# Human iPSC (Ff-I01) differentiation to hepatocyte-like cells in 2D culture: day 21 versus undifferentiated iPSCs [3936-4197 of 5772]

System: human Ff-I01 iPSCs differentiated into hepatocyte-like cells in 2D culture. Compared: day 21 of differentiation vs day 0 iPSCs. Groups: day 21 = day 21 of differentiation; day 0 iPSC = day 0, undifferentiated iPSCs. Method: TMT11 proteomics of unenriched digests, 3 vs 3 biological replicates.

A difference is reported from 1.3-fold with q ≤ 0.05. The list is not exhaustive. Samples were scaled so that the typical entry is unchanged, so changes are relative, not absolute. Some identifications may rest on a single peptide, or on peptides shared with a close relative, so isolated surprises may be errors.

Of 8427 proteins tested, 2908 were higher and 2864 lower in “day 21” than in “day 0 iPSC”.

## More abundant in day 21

| gene | protein name | fold change |
| --- | --- | --- |
| DNALI1 | Axonemal dynein light intermediate polypeptide 1 | 2.4x |
| PDK2 | [Pyruvate dehydrogenase (acetyl-transferring)] kinase isozyme 2, mitochondrial | 2.4x |
| IGF2R | Cation-independent mannose-6-phosphate receptor | 2.4x |
| H7C417 | CRAL-TRIO domain-containing protein | 2.4x |
| STX17 | Syntaxin-17 | 2.4x |
| SNX4 | Sorting nexin-4 | 2.4x |
| VSNL1 | Visinin-like protein 1 | 2.4x |
| SHROOM3 | Protein Shroom3 | 2.4x |
| GALNT1 | Polypeptide N-acetylgalactosaminyltransferase 1 | 2.4x |
| AP1M1 | AP-1 complex subunit mu-1 | 2.4x |
| IREB2 | Iron-responsive element-binding protein 2 | 2.4x |
| GDAP2 | Ganglioside-induced differentiation-associated protein 2 | 2.4x |
| LMBR1 | Limb region 1 protein homolog | 2.4x |
| LRRFIP1 | Leucine-rich repeat flightless-interacting protein 1 | 2.4x |
| ACTB | Actin, cytoplasmic 1 | 2.4x |
| PDHA1 | Pyruvate dehydrogenase E1 component subunit alpha, somatic form, mitochondrial | 2.4x |
| TMEM184C | Transmembrane protein 184C | 2.4x |
| AK2 | Adenylate kinase 2, mitochondrial | 2.4x |
| REEP4 | Receptor expression-enhancing protein 4 | 2.4x |
| GNA12 | Guanine nucleotide-binding protein subunit alpha-12 | 2.4x |
| GLIPR2 | Golgi-associated plant pathogenesis-related protein 1 | 2.4x |
| ZNHIT1 | Zinc finger HIT domain-containing protein 1 | 2.4x |
| SLC25A38 | Mitochondrial glycine transporter | 2.4x |
| HS1BP3 | HCLS1-binding protein 3 | 2.4x |
| ABLIM1 | Actin-binding LIM protein 1 | 2.4x |
| RPL39P5 | Putative ribosomal protein eL39-like 5 | 2.4x |
| MCAT | Malonyl-CoA-acyl carrier protein transacylase, mitochondrial | 2.4x |
| ATP2B3 | Plasma membrane calcium-transporting ATPase 3 | 2.4x |
| NDUFA7 | NADH dehydrogenase [ubiquinone] 1 alpha subcomplex subunit 7 | 2.4x |
| LAMA1 | Laminin subunit alpha-1 | 2.4x |
| NEK7 | Serine/threonine-protein kinase Nek7 | 2.4x |
| EOLA2 | Protein EOLA2 | 2.4x |
| UFM1 | Ubiquitin-fold modifier 1 | 2.4x |
| SPPL2B | Signal peptide peptidase-like 2B | 2.4x |
| ATAD1 | Outer mitochondrial transmembrane helix translocase | 2.3x |
| NFKB1 | Nuclear factor NF-kappa-B p105 subunit | 2.3x |
| ACSL3 | Fatty acid CoA ligase Acsl3 | 2.3x |
| STAM | Signal transducing adapter molecule 1 | 2.3x |
| ROBO2 | Roundabout homolog 2 | 2.3x |
| CLPP | ATP-dependent Clp protease proteolytic subunit, mitochondrial | 2.3x |
| COX4I1 | Cytochrome c oxidase subunit 4 isoform 1, mitochondrial | 2.3x |
| CDC42 | Cell division control protein 42 homolog | 2.3x |
| TMEM65 | Transmembrane protein 65 | 2.3x |
| TMOD3 | Tropomodulin-3 | 2.3x |
| COMMD2 | COMM domain-containing protein 2 | 2.3x |
| LARP6 | La-related protein 6 | 2.3x |
| NIPSNAP1 | Protein NipSnap homolog 1 | 2.3x |
| DNAJC30 | DnaJ homolog subfamily C member 30, mitochondrial | 2.3x |
| FAM177A1 | Protein FAM177A1 | 2.3x |
| UQCRC1 | Cytochrome b-c1 complex subunit 1, mitochondrial | 2.3x |
| NECTIN2 | Nectin-2 | 2.3x |
| ACTN4 | Alpha-actinin-4 | 2.3x |
| DGKQ | Diacylglycerol kinase | 2.3x |
| WDR55 | WD repeat-containing protein 55 | 2.3x |
| FAM13A | Protein FAM13A | 2.3x |
| EI24 | Etoposide-induced protein 2.4 homolog | 2.3x |
| TNFRSF10B | Tumor necrosis factor receptor superfamily member 10B | 2.3x |
| OXLD1 | Oxidoreductase-like domain-containing protein 1 | 2.3x |
| RTL8C | Retrotransposon Gag-like protein 8C | 2.3x |
| CASP10 | Caspase-10 | 2.3x |
| NDUFAF5 | NADH dehydrogenase [ubiquinone] 1 alpha subcomplex assembly factor 5 | 2.3x |
| SLAIN2 | SLAIN motif-containing protein 2 | 2.3x |
| EMC2 | ER membrane protein complex subunit 2 | 2.3x |
| PRKAR1A | cAMP-dependent protein kinase type I-alpha regulatory subunit | 2.3x |
| STK11IP | Serine/threonine-protein kinase 11-interacting protein | 2.3x |
| VPS39 | Vam6/Vps39-like protein | 2.3x |
| PTPMT1 | Phosphatidylglycerophosphatase and protein-tyrosine phosphatase 1 | 2.3x |
| AGPS | Alkyldihydroxyacetonephosphate synthase, peroxisomal | 2.3x |
| BAG3 | BAG family molecular chaperone regulator 3 | 2.3x |
| FBXO17 | F-box only protein 17 | 2.3x |
| CCDC51 | Mitochondrial potassium channel | 2.3x |
| TTYH3 | Protein tweety homolog 3 | 2.3x |
| LRP2 | Low-density lipoprotein receptor-related protein 2 | 2.3x |
| PPP6R2 | Serine/threonine-protein phosphatase 6 regulatory subunit 2 | 2.3x |
| PARL | Presenilin-associated rhomboid-like protein, mitochondrial | 2.3x |
| ATP6AP2 | Renin receptor | 2.3x |
| COX7A2L | Cytochrome c oxidase subunit 7A2-like, mitochondrial | 2.3x |
| NDEL1 | Nuclear distribution protein nudE-like 1 | 2.3x |
| TOR1A | Torsin-1A | 2.3x |
| GAS2L1 | GAS2-like protein 1 | 2.3x |
| TMEM30A | Cell cycle control protein 50A | 2.3x |
| CAPN2 | Calpain-2 catalytic subunit | 2.3x |
| MAPRE3 | Microtubule-associated protein RP/EB family member 3 | 2.3x |
| KRTCAP3 | Keratinocyte-associated protein 3 | 2.3x |
| FH | Fumarate hydratase, mitochondrial | 2.3x |
| UAP1L1 | UDP-N-acetylhexosamine pyrophosphorylase-like protein 1 | 2.3x |
| EEPD1 | Endonuclease/exonuclease/phosphatase family domain-containing protein 1 | 2.3x |
| PEX14 | Peroxisomal membrane protein PEX14 | 2.3x |
| LASS5 | Ceramide synthase 5 | 2.3x |
| FLII | Protein flightless-1 homolog | 2.3x |
| ATP6V1G1 | V-type proton ATPase subunit G 1 | 2.3x |
| CMAS | N-acylneuraminate cytidylyltransferase | 2.3x |
| MANEA | Glycoprotein endo-alpha-1,2-mannosidase | 2.3x |
| MT-ND6 | NADH-ubiquinone oxidoreductase chain 6 | 2.3x |
| EHD4 | EH domain-containing protein 4 | 2.3x |
| TEFM | Transcription elongation factor, mitochondrial | 2.3x |
| CTTN | Src substrate cortactin | 2.3x |
| ALDH18A1 | Delta-1-pyrroline-5-carboxylate synthase | 2.3x |
| TMEM101 | Transmembrane protein 101 | 2.3x |
| SOWAHC | Ankyrin repeat domain-containing protein SOWAHC | 2.3x |
| KCNK6 | Potassium channel subfamily K member 6 | 2.3x |
| SDC1 | Syndecan-1 | 2.3x |
| PCNX3 | Pecanex-like protein 3 | 2.3x |
| ACTBL2 | Beta-actin-like protein 2 | 2.3x |
| SND1 | Staphylococcal nuclease domain-containing protein 1 | 2.3x |
| STAM2 | Signal transducing adapter molecule 2 | 2.3x |
| OGFOD3 | 2-oxoglutarate and iron-dependent oxygenase domain-containing protein 3 | 2.3x |
| RBMS2 | RNA-binding motif, single-stranded-interacting protein 2 | 2.3x |
| BLOC1S1 | Biogenesis of lysosome-related organelles complex 1 subunit 1 | 2.3x |
| LAMTOR1 | Ragulator complex protein LAMTOR1 | 2.3x |
| GNB2 | Guanine nucleotide-binding protein G(I)/G(S)/G(T) subunit beta-2 | 2.3x |
| FKRP | Ribitol 5-phosphate transferase FKRP | 2.3x |
| ABHD4 | (Lyso)-N-acylphosphatidylethanolamine lipase | 2.3x |
| TRAF4 | TNF receptor-associated factor 4 | 2.3x |
| TXNDC15 | Thioredoxin domain-containing protein 15 | 2.3x |
| KPNA3 | Importin subunit alpha-4 | 2.3x |
| RDH13 | Retinol dehydrogenase 13 | 2.3x |
| PIGS | GPI-anchor transamidase component PIGS | 2.3x |
| RIPK4 | Receptor-interacting serine/threonine-protein kinase 4 | 2.3x |
| CREB3L2 | Cyclic AMP-responsive element-binding protein 3-like protein 2 | 2.3x |
| TIRAP | Toll/interleukin-1 receptor domain-containing adapter protein | 2.3x |
| DAPK3 | Death-associated protein kinase 3 | 2.3x |
| AKAP1 | A-kinase anchor protein 1, mitochondrial | 2.3x |
| QPCTL | Glutaminyl-peptide cyclotransferase-like protein | 2.3x |
| SOS1 | Son of sevenless homolog 1 | 2.3x |
| TRIP10 | Cdc42-interacting protein 4 | 2.3x |
| DHRS4 | Dehydrogenase/reductase SDR family member 4 | 2.3x |
| HPCAL1 | Hippocalcin-like protein 1 | 2.3x |
| FAH | Fumarylacetoacetase | 2.3x |
| CC2D1A | Coiled-coil and C2 domain-containing protein 1A | 2.3x |
| PTRH1 | Peptidyl-tRNA hydrolase | 2.3x |

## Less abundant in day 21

| gene name | name | fold change |
| --- | --- | --- |
| PDCL3 | Phosducin-like protein 3 | 2x |
| CSNK2B | Casein kinase II subunit beta | 2x |
| PRTG | Protogenin | 2x |
| BCAS3 | BCAS3 microtubule associated cell migration factor | 2x |
| KMT2A | Histone-lysine N-methyltransferase 2A | 2x |
| NELFA | Negative elongation factor A | 2x |
| ESS2 | Splicing factor ESS-2 homolog | 2x |
| TTL | Tubulin--tyrosine ligase | 2x |
| PLAA | Phospholipase A-2-activating protein | 2x |
| SLC16A1 | Monocarboxylate transporter 1 | 2x |
| IGLON5 | IgLON family member 5 | 2x |
| CTTNBP2NL | CTTNBP2 N-terminal-like protein | 2x |
| CPSF2 | Cleavage and polyadenylation specificity factor subunit 2 | 2x |
| ARMC7 | Armadillo repeat-containing protein 7 | 2x |
| MID1IP1 | Mid1-interacting protein 1 | 2x |
| CLASP2 | CLIP-associating protein 2 | 2x |
| MED4 | Mediator of RNA polymerase II transcription subunit 4 | 2x |
| FZD2 | Frizzled-2 | 2x |
| TAF6L | TAF6-like RNA polymerase II p300/CBP-associated factor-associated factor 65 kDa subunit 6L | 2x |
| CDC23 | Cell division cycle protein 23 homolog | 2x |
| ZNF462 | Zinc finger protein 462 | 2x |
| PANK3 | Pantothenate kinase 3 | 2x |
| SHISA2 | Protein shisa-2 homolog | 2x |
| TBC1D13 | TBC1 domain family member 13 | 2x |
| TRIM11 | E3 ubiquitin-protein ligase TRIM11 | 2x |
| SART3 | Spliceosome associated factor 3, U4/U6 recycling protein | 2x |
| SREK1 | Splicing regulatory glutamine/lysine-rich protein 1 | 2x |
| PRKCQ | Protein kinase C theta type | 2x |
| TSR2 | Pre-rRNA-processing protein TSR2 homolog | 2x |
| FBXL18 | F-box/LRR-repeat protein 18 | 2x |
| LRRC8B | Volume-regulated anion channel subunit LRRC8B | 2x |
| CBFB | Core-binding factor subunit beta | 2x |
| FTSJ1 | tRNA (cytidine(32)/guanosine(34)-2'-O)-methyltransferase | 2x |
| PBDC1 | Protein PBDC1 | 2x |
| STK39 | STE20/SPS1-related proline-alanine-rich protein kinase | 2x |
| CHORDC1 | Cysteine and histidine-rich domain-containing protein 1 | 2x |
| RABL6 | Rab-like protein 6 | 2x |
| YAP1 | Transcriptional coactivator YAP1 | 2x |
| STX6 | Syntaxin-6 | 2x |
| CNOT8 | CCR4-NOT transcription complex subunit 8 | 2x |
| FRG1 | Protein FRG1 | 2x |
| NLGN2 | Neuroligin-2 | 2x |
| WDR44 | WD repeat-containing protein 44 | 2x |
| AGO1 | Protein argonaute-1 | 2x |
| DDX10 | Probable ATP-dependent RNA helicase DDX10 | 2x |
| SUPT5H | Transcription elongation factor SPT5 | 2x |
| BTF3L4 | Transcription factor BTF3 homolog 4 | 2x |
| ARIH1 | E3 ubiquitin-protein ligase ARIH1 | 2x |
| RBP1 | Retinol-binding protein 1 | 2x |
| PSME2 | Proteasome activator complex subunit 2 | 2x |
| CIP29 | DnaJ homolog subfamily C member 14 | 2x |
| ANAPC4 | Anaphase-promoting complex subunit 4 | 2x |
| WDR75 | WD repeat-containing protein 75 | 2x |
| MAPRE2 | Microtubule-associated protein RP/EB family member 2 | 2x |
| TASOR | Protein TASOR | 2x |
| BRD8 | Bromodomain-containing protein 8 | 2x |
| ALDH9A1 | 4-trimethylaminobutyraldehyde dehydrogenase | 2x |
| RPP25 | Ribonuclease P protein subunit p25 | 2x |
| ANKRD52 | Serine/threonine-protein phosphatase 6 regulatory ankyrin repeat subunit C | 2x |
| POLR2B | DNA-directed RNA polymerase | 2x |
| TRIM59 | Tripartite motif-containing protein 59 | 2x |
| AFG2B | ATPase family gene 2 protein homolog B | 2x |
| LMNB1 | Lamin-B1 | 2x |
| CLIP2 | CAP-Gly domain-containing linker protein 2 | 2x |
| CDC37 | Hsp90 co-chaperone Cdc37 | 2x |
| ZNF687 | Zinc finger protein 687 | 2x |
| PSMA5 | Proteasome subunit alpha type-5 | 2x |
| YTHDF3 | YTH domain-containing family protein 3 | 2x |
| EMG1 | Ribosomal RNA small subunit methyltransferase NEP1 | 2x |
| RRP12 | RRP12-like protein | 2x |
| NUP188 | Nucleoporin NUP188 | 2x |
| SUPT7L | STAGA complex 65 subunit gamma | 2x |
| CACTIN | Cactin | 2x |
| STK26 | Serine/threonine-protein kinase 26 | 2x |
| EXOSC4 | Exosome complex component RRP41 | 2x |
| MTMR12 | Myotubularin-related protein 12 | 2x |
| EPB41 | Protein 4.1 | 2x |
| LRIF1 | Ligand-dependent nuclear receptor-interacting factor 1 | 2x |
| IDE | Insulin-degrading enzyme | 2x |
| RPS4X | Small ribosomal subunit protein eS4, X isoform | 2x |
| SCLY | Selenocysteine lyase | 2x |
| U2SURP | U2 snRNP-associated SURP motif-containing protein | 2x |
| TAGLN3 | Transgelin-3 | 1.9x |
| CGNL1 | Cingulin-like protein 1 | 1.9x |
| PRRC2C | Protein PRRC2C | 1.9x |
| ANKRD17 | Ankyrin repeat domain-containing protein 17 | 1.9x |
| LAS1L | Ribosomal biogenesis protein LAS1L | 1.9x |
| SNRPF | Small nuclear ribonucleoprotein F | 1.9x |
| POLR3K | DNA-directed RNA polymerase III subunit RPC10 | 1.9x |
| RNF169 | E3 ubiquitin-protein ligase RNF169 | 1.9x |
| VIRMA | Protein virilizer homolog | 1.9x |
| HDAC3 | Histone deacetylase 3 | 1.9x |
| AIMP2 | Aminoacyl tRNA synthase complex-interacting multifunctional protein 2 | 1.9x |
| MRTO4 | mRNA turnover protein 4 homolog | 1.9x |
| MIER3 | Mesoderm induction early response protein 3 | 1.9x |
| UMPS | Uridine 5'-monophosphate synthase | 1.9x |
| SLC4A1AP | Kanadaptin | 1.9x |
| IFT81 | Intraflagellar transport protein 81 homolog | 1.9x |
| EFTUD2 | 116 kDa U5 small nuclear ribonucleoprotein component | 1.9x |
| MORF4L1 | Mortality factor 4-like protein 1 | 1.9x |
| ZFAND3 | AN1-type zinc finger protein 3 | 1.9x |
| SF1 | Splicing factor 1 | 1.9x |
| IRF2BP1 | Interferon regulatory factor 2-binding protein 1 | 1.9x |
| FOCAD | Focadhesin | 1.9x |
| TSC22D1 | TSC22 domain family protein 1 | 1.9x |
| NHLRC2 | NHL repeat-containing protein 2 | 1.9x |
| MED28 | Mediator of RNA polymerase II transcription subunit 28 | 1.9x |
| UBA6 | Ubiquitin-like modifier-activating enzyme 6 | 1.9x |
| MGA | MAX gene-associated protein | 1.9x |
| HNRNPD | Heterogeneous nuclear ribonucleoprotein D0 | 1.9x |
| MYBBP1A | Myb-binding protein 1A | 1.9x |
| OTUD5 | OTU domain-containing protein 5 | 1.9x |
| SUPT6H | Transcription elongation factor SPT6 | 1.9x |
| IRAK1 | Interleukin-1 receptor-associated kinase 1 | 1.9x |
| WTAP | Pre-mRNA-splicing regulator WTAP | 1.9x |
| VPS4A | Vacuolar protein sorting-associated protein 4A | 1.9x |
| SNRPN | Small nuclear ribonucleoprotein-associated proteins B and B | 1.9x |
| C5orf22 | UPF0489 protein C5orf22 | 1.9x |
| APRT | Adenine phosphoribosyltransferase | 1.9x |
| UCHL3 | Ubiquitin carboxyl-terminal hydrolase isozyme L3 | 1.9x |
| SRPK2 | SRSF protein kinase 2 | 1.9x |
| VPS37B | Vacuolar protein sorting-associated protein 37B | 1.9x |
| CTPS2 | CTP synthase 2 | 1.9x |
| ABCC1 | Multidrug resistance-associated protein 1 | 1.9x |
| DIP2A | Disco-interacting protein 2 homolog A | 1.9x |
| NOC2L | Nucleolar complex protein 2 homolog | 1.9x |
| PELI1 | E3 ubiquitin-protein ligase pellino homolog 1 | 1.9x |
| KMT2C | Histone-lysine N-methyltransferase 2C | 1.9x |
| BRD9 | Bromodomain-containing protein 9 | 1.9x |
| CHD1L | Chromodomain-helicase-DNA-binding protein 1-like | 1.9x |
| KLHDC3 | Kelch domain-containing protein 3 | 1.9x |